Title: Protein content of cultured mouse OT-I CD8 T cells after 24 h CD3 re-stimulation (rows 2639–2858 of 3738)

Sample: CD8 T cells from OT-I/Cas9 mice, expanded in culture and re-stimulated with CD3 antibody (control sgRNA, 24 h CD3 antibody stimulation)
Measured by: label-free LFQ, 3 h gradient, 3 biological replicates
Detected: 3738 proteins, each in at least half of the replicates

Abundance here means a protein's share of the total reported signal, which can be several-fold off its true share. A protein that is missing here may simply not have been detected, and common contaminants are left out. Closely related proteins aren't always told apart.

Cd2ap (CD2-associated protein): 16 ppm; Scyl2 (SCY1-like protein 2): 16 ppm; Pdcl (Phosducin-like protein): 16 ppm; Abr (Active breakpoint cluster region-related protein): 16 ppm; Cept1 (Choline/ethanolaminephosphotransferase 1): 16 ppm; Git1 (ARF GTPase-activating protein GIT1): 16 ppm; Golga4 (Golgin subfamily A member 4): 16 ppm; Znf148 (Zinc finger protein 148): 16 ppm; Mapk3 (Mitogen-activated protein kinase 3): 16 ppm; Polb (DNA polymerase beta): 16 ppm; Rpp25l (Ribonuclease P protein subunit p25-like protein): 16 ppm; Polr2d (DNA-directed RNA polymerase II subunit RPB4): 16 ppm; Mettl16 (RNA N(6)-adenosine-methyltransferase METTL16): 16 ppm; Golm1 (Golgi membrane protein 1): 16 ppm; Mlec (Malectin): 16 ppm; Commd6 (COMM domain-containing protein 6): 16 ppm; Vat1 (Synaptic vesicle membrane protein VAT-1 homolog): 16 ppm; Ppp4r3a (Serine/threonine-protein phosphatase 4 regulatory subunit 3A): 16 ppm; Cdc40 (Pre-mRNA-processing factor 17): 16 ppm; Usp4 (Ubiquitin carboxyl-terminal hydrolase 4): 16 ppm; Arf6 (ADP-ribosylation factor 6): 16 ppm; Egln1 (Egl nine homolog 1): 16 ppm; Stt3a (Dolichyl-diphosphooligosaccharide--protein glycosyltransferase subunit STT3A): 16 ppm; Camk2g (Calcium/calmodulin-dependent protein kinase type II subunit gamma): 16 ppm; Pcca (Propionyl-CoA carboxylase alpha chain, mitochondrial): 16 ppm; Wdr33 (pre-mRNA 3' end processing protein WDR33): 16 ppm; Atp5mg (ATP synthase F(0) complex subunit g, mitochondrial): 16 ppm.
Papola (Poly(A) polymerase alpha): 16 ppm; Nelfa (Negative elongation factor A): 16 ppm; Mdc1 (Mediator of DNA damage checkpoint protein 1): 16 ppm; Msra (Mitochondrial peptide methionine sulfoxide reductase): 16 ppm; Bnip1 (Vesicle transport protein SEC20): 16 ppm; Tjp1 (Tight junction protein 1): 16 ppm; Sec11a (Signal peptidase complex catalytic subunit SEC11A): 16 ppm; Akr1c13 (Aldo-keto reductase family 1 member C13): 16 ppm; Stk17b (Serine/threonine-protein kinase 17B): 16 ppm; Sdf2 (Stromal cell-derived factor 2): 16 ppm; Akt2 (RAC-beta serine/threonine-protein kinase): 16 ppm; Mrpl22 (Large ribosomal subunit protein uL22m): 16 ppm; Gabpb1 (GA-binding protein subunit beta-1): 16 ppm; Cdkn2aipnl (CDKN2AIP N-terminal-like protein): 16 ppm; Ndufb9 (NADH dehydrogenase [ubiquinone] 1 beta subcomplex subunit 9): 16 ppm; Mrps11 (Small ribosomal subunit protein uS11m): 16 ppm; Galns (N-acetylgalactosamine-6-sulfatase): 16 ppm; Ube2c (Ubiquitin-conjugating enzyme E2 C): 16 ppm; Nsun5 (28S rRNA (cytosine-C(5))-methyltransferase): 16 ppm; Zfp91 (E3 ubiquitin-protein ligase ZFP91): 16 ppm; Cpsf1 (Cleavage and polyadenylation specificity factor subunit 1): 16 ppm; Specc1l (Cytospin-A): 16 ppm; Ddx41 (Probable ATP-dependent RNA helicase DDX41): 16 ppm; Ykt6 (Synaptobrevin homolog YKT6): 16 ppm; Fdx1 (Adrenodoxin, mitochondrial): 16 ppm; Cactin (Splicing factor Cactin): 16 ppm; Pih1d1 (PIH1 domain-containing protein 1): 16 ppm.
Vps25 (Vacuolar protein-sorting-associated protein 25): 16 ppm; Osgep (tRNA N6-adenosine threonylcarbamoyltransferase): 16 ppm; Ndufaf2 (NADH dehydrogenase [ubiquinone] 1 alpha subcomplex assembly factor 2): 16 ppm; Nr3c1 (Glucocorticoid receptor): 16 ppm, seen in 2 of 3; Bcr (Breakpoint cluster region protein): 16 ppm; Commd3 (COMM domain-containing protein 3): 16 ppm; Cers5 (Ceramide synthase 5): 15 ppm; Slc7a6os (Probable RNA polymerase II nuclear localization protein SLC7A6OS): 15 ppm; Taco1 (Translational activator of cytochrome c oxidase 1): 15 ppm; Mak16 (Protein MAK16 homolog): 15 ppm; Cisd2 (CDGSH iron-sulfur domain-containing protein 2): 15 ppm; Nol9 (Polynucleotide 5'-hydroxyl-kinase NOL9): 15 ppm; Cwc22 (Pre-mRNA-splicing factor CWC22 homolog): 15 ppm; Emc1 (ER membrane protein complex subunit 1): 15 ppm; Trpv2 (Transient receptor potential cation channel subfamily V member 2): 15 ppm; Aldh4a1 (Delta-1-pyrroline-5-carboxylate dehydrogenase, mitochondrial): 15 ppm; Myh14 (Myosin-14): 15 ppm; Prim1 (DNA primase small subunit): 15 ppm; Ppp1r14b (Protein phosphatase 1 regulatory subunit 14B): 15 ppm, seen in 2 of 3; Ggct (Gamma-glutamylcyclotransferase): 15 ppm; Mrpl48 (Large ribosomal subunit protein mL48): 15 ppm; Derpc (Decreased expression in renal and prostate cancer protein): 15 ppm; Dctn3 (Dynactin subunit 3): 15 ppm; Rassf1 (Ras association domain-containing protein 1): 15 ppm; Mrpl13 (Large ribosomal subunit protein uL13m): 15 ppm; Washc2 (WASH complex subunit 2): 15 ppm; Mrpl41 (Large ribosomal subunit protein mL41): 15 ppm.
Dcun1d1 (DCN1-like protein 1): 15 ppm; Tsc22d4 (TSC22 domain family protein 4): 15 ppm; Ube2s (Ubiquitin-conjugating enzyme E2 S): 15 ppm; Bcl10 (B-cell lymphoma/leukemia 10): 15 ppm; Unc119b (Protein unc-119 homolog B): 15 ppm; Rabgap1 (Rab GTPase-activating protein 1): 15 ppm; Polr3d (DNA-directed RNA polymerase III subunit RPC4): 15 ppm; Znf22 (Zinc finger protein 22): 15 ppm; Ap1m1 (AP-1 complex subunit mu-1): 15 ppm; Chd8 (Chromodomain-helicase-DNA-binding protein 8): 15 ppm; Tfdp1 (Transcription factor Dp-1): 15 ppm; Jaml (Junctional adhesion molecule-like): 15 ppm; Kat7 (Histone acetyltransferase KAT7): 15 ppm; Terf2 (Telomeric repeat-binding factor 2): 15 ppm; Slc7a1 (High affinity cationic amino acid transporter 1): 15 ppm; Tacc1 (Transforming acidic coiled-coil-containing protein 1): 15 ppm; Gyg1 (Glycogenin-1): 15 ppm; Mtch2 (Mitochondrial carrier homolog 2): 15 ppm; Mavs (Mitochondrial antiviral-signaling protein): 15 ppm; Aen (Apoptosis-enhancing nuclease): 15 ppm; Mapk14 (Mitogen-activated protein kinase 14): 15 ppm; Bcl11b (B-cell lymphoma/leukemia 11B): 15 ppm; Gpatch8 (G patch domain-containing protein 8): 15 ppm; Ehbp1l1 (EH domain-binding protein 1-like protein 1): 15 ppm; Pfkm (ATP-dependent 6-phosphofructokinase, muscle type): 15 ppm; Slc25a22 (Mitochondrial glutamate carrier 1): 15 ppm; Trmt6 (tRNA (adenine(58)-N(1))-methyltransferase non-catalytic subunit TRM6): 15 ppm.
Gabpa (GA-binding protein alpha chain): 15 ppm; Txn2 (Thioredoxin, mitochondrial): 15 ppm; Ppp4r1 (Serine/threonine-protein phosphatase 4 regulatory subunit 1): 15 ppm; Mrpl44 (Large ribosomal subunit protein mL44): 15 ppm; Surf2 (Surfeit locus protein 2): 15 ppm; Aspscr1 (Tether containing UBX domain for GLUT4): 15 ppm; Mycbp2 (E3 ubiquitin-protein ligase MYCBP2): 15 ppm; Sars2 (Serine--tRNA ligase, mitochondrial): 15 ppm; Cdkn2b (Cyclin-dependent kinase 4 inhibitor B): 15 ppm; Rab3gap1 (Rab3 GTPase-activating protein catalytic subunit): 15 ppm; Atp6v1h (V-type proton ATPase subunit H): 15 ppm; Fsaf1 (40S small subunit processome assembly factor 1): 15 ppm; Dbt (Lipoamide acyltransferase component of branched-chain alpha-keto acid dehydrogenase complex, mitochondrial): 14 ppm; Erbin (Erbin): 14 ppm; Tgs1 (Trimethylguanosine synthase): 14 ppm; Q9D7E4 (UPF0449 protein C19orf25 homolog): 14 ppm; Tbl1xr1 (F-box-like/WD repeat-containing protein TBL1XR1): 14 ppm; Tomm5 (Mitochondrial import receptor subunit TOM5 homolog): 14 ppm; Dnajb12 (DnaJ homolog subfamily B member 12): 14 ppm; Rpa3 (Replication protein A 14 kDa subunit): 14 ppm; Ap2a2 (AP-2 complex subunit alpha-2): 14 ppm; Eefsec (Selenocysteine-specific elongation factor): 14 ppm; Bpnt1 (3'(2'),5'-bisphosphate nucleotidase 1): 14 ppm; Wdr75 (WD repeat-containing protein 75): 14 ppm; Dglucy (D-glutamate cyclase, mitochondrial): 14 ppm; Pola2 (DNA polymerase alpha subunit B): 14 ppm; Exosc4 (Exosome complex component RRP41): 14 ppm.
Parg (Poly(ADP-ribose) glycohydrolase): 14 ppm; Dcaf8 (DDB1- and CUL4-associated factor 8): 14 ppm; Dync1li2 (Cytoplasmic dynein 1 light intermediate chain 2): 14 ppm; Mnat1 (CDK-activating kinase assembly factor MAT1): 14 ppm; Ccdc137 (Coiled-coil domain-containing protein 137): 14 ppm; Dennd4b (DENN domain-containing protein 4B): 14 ppm; Wrnip1 (ATPase WRNIP1): 14 ppm; Ppp1cc (Serine/threonine-protein phosphatase PP1-gamma catalytic subunit): 14 ppm; Osbpl8 (Oxysterol-binding protein-related protein 8): 14 ppm; Chd7 (Chromodomain-helicase-DNA-binding protein 7): 14 ppm; Cst7 (Cystatin-F): 14 ppm; Cdk9 (Cyclin-dependent kinase 9): 14 ppm; Wdr18 (WD repeat-containing protein 18): 14 ppm; Nsrp1 (Nuclear speckle splicing regulatory protein 1): 14 ppm; Rnf13 (E3 ubiquitin-protein ligase RNF13): 14 ppm; Ranbp10 (Ran-binding protein 10): 14 ppm; Ppil2 (RING-type E3 ubiquitin-protein ligase PPIL2): 14 ppm; Ptpn22 (Tyrosine-protein phosphatase non-receptor type 22): 14 ppm; Flot2 (Flotillin-2): 14 ppm; Trmt10c (tRNA methyltransferase 10 homolog C): 14 ppm; Suox (Sulfite oxidase, mitochondrial): 14 ppm; Ctla2b (Protein CTLA-2-beta): 14 ppm; Pum1 (Pumilio homolog 1): 14 ppm; Idh1 (Isocitrate dehydrogenase [NADP] cytoplasmic): 14 ppm; Prps2 (Ribose-phosphate pyrophosphokinase 2): 14 ppm; Gbe1 (1,4-alpha-glucan-branching enzyme): 14 ppm; Nfil3 (Nuclear factor interleukin-3-regulated protein): 14 ppm.
Ell (RNA polymerase II elongation factor ELL): 14 ppm; Rad23a (UV excision repair protein RAD23 homolog A): 14 ppm; Xrcc5 (X-ray repair cross-complementing protein 5): 14 ppm; Pole4 (DNA polymerase epsilon subunit 4): 14 ppm; Rwdd4 (RWD domain-containing protein 4): 14 ppm; Hax1 (HCLS1-associated protein X-1): 14 ppm; Q3U6N9 (UPF0488 protein C8orf33 homolog): 14 ppm; Cstf1 (Cleavage stimulation factor subunit 1): 14 ppm; Imp3 (U3 small nucleolar ribonucleoprotein protein IMP3): 14 ppm; Trmt1l (tRNA (guanine(27)-N(2))-dimethyltransferase): 14 ppm; Lemd3 (Inner nuclear membrane protein Man1): 14 ppm; Spty2d1 (Protein SPT2 homolog): 14 ppm; Senp3 (Sentrin-specific protease 3): 14 ppm; Cr1l (Complement component receptor 1-like protein): 14 ppm; Myo1e (Unconventional myosin-Ie): 14 ppm; Patl1 (Protein PAT1 homolog 1): 14 ppm; Rnf126 (E3 ubiquitin-protein ligase RNF126): 14 ppm; Mrps17 (Small ribosomal subunit protein uS17m): 14 ppm; Ifngr1 (Interferon gamma receptor 1): 14 ppm; Gpn1 (GPN-loop GTPase 1): 14 ppm; Mad2l1 (Mitotic spindle assembly checkpoint protein MAD2A): 13 ppm, seen in 2 of 3; Bhlhe40 (Class E basic helix-loop-helix protein 40): 13 ppm; Ensa (Alpha-endosulfine): 13 ppm; Ubxn7 (UBX domain-containing protein 7): 13 ppm; Hgh1 (Protein HGH1 homolog): 13 ppm; Bud23 (18S rRNA (guanine-N(7))-methyltransferase): 13 ppm; Rasgrp2 (RAS guanyl-releasing protein 2): 13 ppm.
Dhrs4 (Dehydrogenase/reductase SDR family member 4): 13 ppm; Fbll1 (RNA 2'-O-methyltransferase FBLL1): 13 ppm; Kat8 (Histone acetyltransferase KAT8): 13 ppm; Ubqln4 (Ubiquilin-4): 13 ppm; Cetn3 (Centrin-3): 13 ppm; Upp1 (Uridine phosphorylase 1): 13 ppm; Ankrd52 (Serine/threonine-protein phosphatase 6 regulatory ankyrin repeat subunit C): 13 ppm; Cmc2 (COX assembly mitochondrial protein 2 homolog): 13 ppm; Dcp1a (mRNA-decapping enzyme 1A): 13 ppm; Irf8 (Interferon regulatory factor 8): 13 ppm; Slc1a5 (Neutral amino acid transporter B(0)): 13 ppm; Mta3 (Metastasis-associated protein MTA3): 13 ppm; Prmt1 (Protein arginine N-methyltransferase 1): 13 ppm; Sigirr (Single Ig IL-1-related receptor): 13 ppm; Slc20a1 (Sodium-dependent phosphate transporter 1): 13 ppm; Sike1 (Suppressor of IKBKE 1): 13 ppm; Pomp (Proteasome maturation protein): 13 ppm; Usp19 (Ubiquitin carboxyl-terminal hydrolase 19): 13 ppm; Hagh (Hydroxyacylglutathione hydrolase, mitochondrial): 13 ppm; Gclm (Glutamate--cysteine ligase regulatory subunit): 13 ppm; Rcl1 (RNA 3'-terminal phosphate cyclase-like protein): 13 ppm; Malt1 (Mucosa-associated lymphoid tissue lymphoma translocation protein 1 homolog): 13 ppm; Gnl1 (Guanine nucleotide-binding protein-like 1): 13 ppm; Trex1 (Three-prime repair exonuclease 1): 13 ppm; Mrpl40 (Large ribosomal subunit protein mL40): 13 ppm; Ndc80 (Kinetochore protein NDC80 homolog): 13 ppm; Cops7b (COP9 signalosome complex subunit 7b): 13 ppm.
Isca2 (Iron-sulfur cluster assembly 2 homolog, mitochondrial): 13 ppm; Synj2bp (Synaptojanin-2-binding protein): 13 ppm; Ptpn11 (Tyrosine-protein phosphatase non-receptor type 11): 13 ppm, seen in 2 of 3; Nrf1 (Nuclear respiratory factor 1): 13 ppm.